# Sus scrofa Centromere protein E (CENPE)

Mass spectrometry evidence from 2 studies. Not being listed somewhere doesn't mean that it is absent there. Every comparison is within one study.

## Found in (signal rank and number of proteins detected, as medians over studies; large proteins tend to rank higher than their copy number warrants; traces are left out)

- cecum [#1300 of 3500 (1 study)]
- duodenum [#1400 of 3500 (1 study)]
- pancreatic ductal organoids [#3400 of 8300 (1 study)]